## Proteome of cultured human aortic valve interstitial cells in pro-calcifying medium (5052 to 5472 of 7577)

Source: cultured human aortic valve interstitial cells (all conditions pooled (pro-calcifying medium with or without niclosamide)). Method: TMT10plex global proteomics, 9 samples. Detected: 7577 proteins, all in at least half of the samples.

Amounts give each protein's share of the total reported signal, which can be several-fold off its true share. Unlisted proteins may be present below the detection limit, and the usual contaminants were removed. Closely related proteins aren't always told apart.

• SFT2D3 | 8.1 ppm
• NUB1 | 8.1 ppm
• POLR1E | 8.1 ppm
• FAM219B | 8.1 ppm
• NPR3 | 8.1 ppm
• MAPK14 | 8.1 ppm
• SMURF2 | 8.1 ppm
• RPS19BP1 | 8.1 ppm
• MED18 | 8.1 ppm
• BABAM2 | 8.1 ppm
• RBSN | 8.1 ppm
• OPLAH | 8.1 ppm
• CYBA | 8.1 ppm
• MGME1 | 8.1 ppm
• RTF2 | 8.1 ppm
• SIKE1 | 8.1 ppm
• CCDC186 | 8.1 ppm
• TSR3 | 8.1 ppm
• BCL10 | 8.1 ppm
• KDM2A | 8.1 ppm
• F13A1 | 8.1 ppm
• PDCL3 | 8.1 ppm
• GTF2E1 | 8.1 ppm
• HAT1 | 8.1 ppm
• SNRPD1 | 8.1 ppm
• SMAD4 | 8.1 ppm
• WDR35 | 8.1 ppm
• ADGRL2 | 8 ppm
• MTHFS | 8 ppm
• RBM34 | 8 ppm
• LDLRAP1 | 8 ppm
• GORAB | 8 ppm
• SPOUT1 | 8 ppm
• ITPRIPL2 | 8 ppm
• PLTP | 8 ppm
• WDR20 | 8 ppm
• MAST2 | 8 ppm
• BCL7C | 8 ppm
• EFR3B | 8 ppm
• FBXL18 | 8 ppm
• TRMT2A | 8 ppm
• TDRD3 | 8 ppm
• KCMF1 | 8 ppm
• PHKA1 | 8 ppm
• USP19 | 8 ppm
• FKRP | 7.9 ppm
• ZDHHC17 | 7.9 ppm
• CRYBG3 | 7.9 ppm
• MPHOSPH8 | 7.9 ppm
• EPHB4 | 7.9 ppm
• TMUB2 | 7.9 ppm
• FAM32A | 7.9 ppm
• INTS7 | 7.9 ppm
• STING1 | 7.9 ppm
• SAP30BP | 7.9 ppm
• UBA5 | 7.9 ppm
• NOL11 | 7.9 ppm
• SLC25A35 | 7.9 ppm
• COMMD4 | 7.9 ppm
• NAT1 | 7.9 ppm
• INTS8 | 7.9 ppm
• NRBF2 | 7.9 ppm
• CEP89 | 7.8 ppm
• AUH | 7.8 ppm
• DBR1 | 7.8 ppm
• UBR1 | 7.8 ppm
• OXSM | 7.8 ppm
• MAP2K4 | 7.8 ppm
• AKAP1 | 7.8 ppm
• TTC21B | 7.8 ppm
• AP5B1 | 7.8 ppm
• BET1L | 7.8 ppm
• MYO9A | 7.8 ppm
• BACE1 | 7.8 ppm
• MAN2A2 | 7.8 ppm
• TMEM131 | 7.8 ppm
• COL7A1 | 7.8 ppm
• GASK1B | 7.8 ppm
• NACAD | 7.8 ppm
• RHBDD1 | 7.8 ppm
• RCOR3 | 7.8 ppm
• ARRB1 | 7.7 ppm
• KMT2A | 7.7 ppm
• ZDHHC13 | 7.7 ppm
• TRAFD1 | 7.7 ppm
• COL2A1 | 7.7 ppm
• AASDHPPT | 7.7 ppm
• STX11 | 7.7 ppm
• C2CD2L | 7.7 ppm
• NEB | 7.7 ppm
• THYN1 | 7.7 ppm
• VANGL1 | 7.7 ppm
• AADAC | 7.7 ppm
• VRK1 | 7.7 ppm
• HLTF | 7.7 ppm
• D2HGDH | 7.7 ppm
• QTRT1 | 7.7 ppm
• ACSL5 | 7.7 ppm
• BRI3BP | 7.7 ppm
• ELP6 | 7.7 ppm
• JMY | 7.7 ppm
• WDR19 | 7.7 ppm
• LIMD1 | 7.6 ppm
• IRS2 | 7.6 ppm
• IRF2BPL | 7.6 ppm
• KATNIP | 7.6 ppm
• SH2D4A | 7.6 ppm
• GTF2H3 | 7.6 ppm
• CIAO1 | 7.6 ppm
• CCDC12 | 7.6 ppm
• SMARCAL1 | 7.6 ppm
• SCAPER | 7.6 ppm
• SLC27A3 | 7.6 ppm
• ZMAT2 | 7.6 ppm
• COIL | 7.6 ppm
• ECM2 | 7.6 ppm
• KIAA0513 | 7.6 ppm
• SLC20A1 | 7.6 ppm
• RREB1 | 7.6 ppm
• UBE3B | 7.6 ppm
• SLC25A15 | 7.6 ppm
• DPM3 | 7.6 ppm
• DNAJB6 | 7.6 ppm
• KIAA1143 | 7.6 ppm
• VSIR | 7.6 ppm
• SRA1 | 7.6 ppm
• MED16 | 7.5 ppm
• GNAI1 | 7.5 ppm
• POMK | 7.5 ppm
• TVP23B/TVP23C | 7.5 ppm
• SMYD5 | 7.5 ppm
• RBPJ | 7.5 ppm
• ANKRD28 | 7.5 ppm
• IRAK1 | 7.5 ppm
• MTFMT | 7.5 ppm
• PUM2 | 7.5 ppm
• HDDC2 | 7.5 ppm
• BACH1 | 7.5 ppm
• PAAF1 | 7.4 ppm
• EXOSC4 | 7.4 ppm
• CCDC92 | 7.4 ppm
• ABL1 | 7.4 ppm
• METTL16 | 7.4 ppm
• RPL22L1 | 7.4 ppm
• APTX | 7.4 ppm
• DDHD2 | 7.4 ppm
• KIF3C | 7.4 ppm
• CYGB | 7.4 ppm
• WAPL | 7.4 ppm
• MRPL32 | 7.4 ppm
• TECPR2 | 7.4 ppm
• IGF2 | 7.4 ppm
• EXOSC8 | 7.4 ppm
• PCDHGB7 | 7.4 ppm
• DIP2A | 7.4 ppm
• CCDC43 | 7.4 ppm
• TOX4/TOX3 | 7.3 ppm
• GABPA | 7.3 ppm
• TRIP13 | 7.3 ppm
• MRAS | 7.3 ppm
• GPR89B/GPR89A | 7.3 ppm
• TRAPPC14 | 7.3 ppm
• BMP2K | 7.3 ppm
• JPT2 | 7.3 ppm
• ZNRD2 | 7.3 ppm
• MCAM | 7.3 ppm
• RNF113A | 7.3 ppm
• GPN1 | 7.3 ppm
• SH3BP5L | 7.3 ppm
• PDE1C | 7.3 ppm
• TAF12 | 7.3 ppm
• CD58 | 7.3 ppm
• RPP40 | 7.3 ppm
• COMMD8 | 7.3 ppm
• OVCA2 | 7.3 ppm
• CTDSP1 | 7.3 ppm
• FERRY3 | 7.3 ppm
• ARPIN | 7.3 ppm
• GPRASP2 | 7.3 ppm
• KCTD5 | 7.3 ppm
• NUDCD2 | 7.3 ppm
• UTP23 | 7.2 ppm
• CHKB | 7.2 ppm
• C1QTNF5 | 7.2 ppm
• SPOCK1 | 7.2 ppm
• CDKN1A | 7.2 ppm
• BRD7 | 7.2 ppm
• FPGS | 7.2 ppm
• HELZ2 | 7.2 ppm
• GLCE | 7.2 ppm
• C1orf21 | 7.2 ppm
• TRIM14 | 7.2 ppm
• FZD7 | 7.2 ppm
• TSPYL1 | 7.2 ppm
• AGPAT2 | 7.2 ppm
• TDRD7 | 7.2 ppm
• CNOT11 | 7.2 ppm
• DEPDC5 | 7.1 ppm
• MRPS18C | 7.1 ppm
• ANKRD44 | 7.1 ppm
• LRCH4 | 7.1 ppm
• TUBGCP3 | 7.1 ppm
• CBR4 | 7.1 ppm
• GPR107 | 7.1 ppm
• LHPP | 7.1 ppm
• FBXW11 | 7.1 ppm
• SCARB1 | 7.1 ppm
• MFSD11 | 7.1 ppm
• USP25 | 7.1 ppm
• CLDND1 | 7.1 ppm
• TTN | 7.1 ppm
• GLUL | 7.1 ppm
• ZNF800 | 7.1 ppm
• CDC40 | 7.1 ppm
• ULBP2/RAET1L/RAET1G | 7.1 ppm
• YIPF6 | 7.1 ppm
• LYRM1 | 7 ppm
• GSDMD | 7 ppm
• ZNF148 | 7 ppm
• NMRAL1 | 7 ppm
• RGN | 7 ppm
• GALNT4 | 7 ppm
• TYW1B/TYW1 | 7 ppm
• SNTB1 | 7 ppm
• MPDU1 | 7 ppm
• TYSND1 | 7 ppm
• ATR | 7 ppm
• PCMTD1 | 7 ppm
• PGAP1 | 7 ppm
• HMGCS1 | 7 ppm
• SNAPIN | 7 ppm
• ZGPAT | 7 ppm
• TRPT1 | 7 ppm
• CABIN1 | 7 ppm
• UNC119B | 7 ppm
• RRAD | 7 ppm
• WIPF2 | 6.9 ppm
• TXNDC16 | 6.9 ppm
• IBA57 | 6.9 ppm
• SCYL2 | 6.9 ppm
• SLC25A29 | 6.9 ppm
• DPH7 | 6.9 ppm
• BCL9L | 6.9 ppm
• NOTCH1 | 6.9 ppm
• NKIRAS2 | 6.9 ppm
• ISLR | 6.9 ppm
• IGFBP4 | 6.9 ppm
• PPP4R1 | 6.9 ppm
• BCAR1 | 6.9 ppm
• NSMCE4A | 6.9 ppm
• TTC39C | 6.9 ppm
• SLC26A11 | 6.9 ppm
• CD99 | 6.9 ppm
• TMUB1 | 6.9 ppm
• CCDC102A | 6.9 ppm
• SPHK2 | 6.9 ppm
• MAN1C1 | 6.9 ppm
• SDCCAG8 | 6.9 ppm
• FRG1 | 6.9 ppm
• ATG14 | 6.9 ppm
• PDZD8 | 6.8 ppm
• ECD | 6.8 ppm
• RSRC2 | 6.8 ppm
• SP3 | 6.8 ppm
• SGTB | 6.8 ppm
• SOWAHC | 6.8 ppm
• RASAL2 | 6.8 ppm
• GOLPH3L | 6.8 ppm
• PTK2B | 6.8 ppm
• ARL6 | 6.8 ppm
• INTS12 | 6.8 ppm
• ADIRF | 6.8 ppm
• N4BP1 | 6.8 ppm
• EXOSC3 | 6.8 ppm
• ARL6IP4 | 6.8 ppm
• GLT8D1 | 6.8 ppm
• NDC1 | 6.8 ppm
• FAM120B | 6.8 ppm
• PBLD | 6.8 ppm
• SVIP | 6.8 ppm
• HSCB | 6.8 ppm
• TUT1 | 6.8 ppm
• TBC1D24 | 6.8 ppm
• SLC2A8 | 6.8 ppm
• RRP36 | 6.8 ppm
• SLC1A1 | 6.8 ppm
• COX15 | 6.8 ppm
• CTCF | 6.7 ppm
• NVL | 6.7 ppm
• SMAP2 | 6.7 ppm
• PEX5 | 6.7 ppm
• AFTPH | 6.7 ppm
• BRD1 | 6.7 ppm
• UCK1 | 6.7 ppm
• AAMP | 6.7 ppm
• ALPL | 6.7 ppm
• AP3M2 | 6.7 ppm
• TMEM67 | 6.7 ppm
• LUM | 6.7 ppm
• REL | 6.7 ppm
• IL1R1 | 6.7 ppm
• CEP55 | 6.7 ppm
• IFT57 | 6.7 ppm
• RAC3 | 6.7 ppm
• HGD | 6.7 ppm
• TAF4 | 6.7 ppm
• PTPRJ | 6.7 ppm
• PCNX3 | 6.7 ppm
• DPY19L4 | 6.6 ppm
• DOP1B | 6.6 ppm
• ALG3 | 6.6 ppm
• CTPS2 | 6.6 ppm
• HEATR5B | 6.6 ppm
• MORF4L2 | 6.6 ppm
• CASC3 | 6.6 ppm
• MDC1 | 6.6 ppm
• VSTM2L | 6.6 ppm
• SYTL4 | 6.6 ppm
• NAV3 | 6.6 ppm
• NKAP/NKAPL | 6.6 ppm
• RBM43 | 6.6 ppm
• ESS2 | 6.6 ppm
• TRAF3 | 6.6 ppm
• UNC93B1 | 6.6 ppm
• RNF114 | 6.6 ppm
• TMEM143 | 6.6 ppm
• ARHGAP24 | 6.6 ppm
• EVI5L | 6.6 ppm
• STK17B | 6.6 ppm
• APCDD1L | 6.6 ppm
• SDSL | 6.6 ppm
• PSMG1 | 6.6 ppm
• HS3ST6 | 6.6 ppm
• BBS4 | 6.6 ppm
• RAI1 | 6.5 ppm
• AP4B1 | 6.5 ppm
• STARD13 | 6.5 ppm
• ANKS1A | 6.5 ppm
• DENND6A | 6.5 ppm
• SNRNP27 | 6.5 ppm
• PSMB8 | 6.5 ppm
• EHMT1 | 6.5 ppm
• SLC26A2 | 6.5 ppm
• TRAPPC10 | 6.5 ppm
• POP4 | 6.5 ppm
• MED15 | 6.5 ppm
• DROSHA | 6.5 ppm
• MIF4GD | 6.5 ppm
• IFI30 | 6.5 ppm
• ZNF346 | 6.5 ppm
• PRKAB1 | 6.5 ppm
• PPM1B | 6.5 ppm
• HIRA | 6.5 ppm
• MOCS1 | 6.5 ppm
• GLYR1 | 6.5 ppm
• ZNF384/ZNF362 | 6.4 ppm
• ARHGEF10L | 6.4 ppm
• MED30 | 6.4 ppm
• GTF3C2 | 6.4 ppm
• SMG9 | 6.4 ppm
• SV2A | 6.4 ppm
• DPT | 6.4 ppm
• UEVLD | 6.4 ppm
• WIPF1 | 6.4 ppm
• TFB1M | 6.4 ppm
• HRH1 | 6.4 ppm
• SMARCD1 | 6.4 ppm
• SETD1A | 6.4 ppm
• PNKD | 6.4 ppm
• TNFRSF12A | 6.4 ppm
• WWTR1 | 6.4 ppm
• TRIM2 | 6.3 ppm
• DHRS3 | 6.3 ppm
• VPS37C | 6.3 ppm
• MAP2K1 | 6.3 ppm
• PXK | 6.3 ppm
• EEF2K | 6.3 ppm
• STARD5 | 6.3 ppm
• OGFR | 6.3 ppm
• DSE | 6.3 ppm
• IFT80 | 6.3 ppm
• BSDC1 | 6.3 ppm
• TMEM97 | 6.3 ppm
• CASP8 | 6.3 ppm
• PLEKHF1 | 6.3 ppm
• DDHD1 | 6.3 ppm
• TNS2 | 6.3 ppm
• CETN3 | 6.3 ppm
• SAT2 | 6.3 ppm
• MORC3 | 6.2 ppm
• GLUD2 | 6.2 ppm
• CBX4 | 6.2 ppm
• PHF14 | 6.2 ppm
• ANKHD1 | 6.2 ppm
• LHFPL2 | 6.2 ppm
• BCKDK | 6.2 ppm
• OLFML3 | 6.2 ppm
• RSBN1 | 6.2 ppm
• NUDT6 | 6.2 ppm
• PLPP7 | 6.2 ppm
• TMEM50A | 6.2 ppm
• ASPSCR1 | 6.2 ppm
• CHD3 | 6.2 ppm
• SYDE1 | 6.2 ppm
• GNPTG | 6.2 ppm
• GMEB2 | 6.2 ppm
• LTV1 | 6.2 ppm
• SNX15 | 6.2 ppm
• UVRAG | 6.2 ppm
• HMGN3 | 6.2 ppm
• PLA2G12A | 6.2 ppm
• NLRP1 | 6.2 ppm
• UBE2L6 | 6.2 ppm
• SMAD5/SMAD1/SMAD9 | 6.2 ppm
• AACS | 6.2 ppm
• DCLK1 | 6.2 ppm
• APBB2 | 6.2 ppm
• DCTD | 6.2 ppm
• RNASEH2A | 6.1 ppm
• COMMD1 | 6.1 ppm
• COQ5 | 6.1 ppm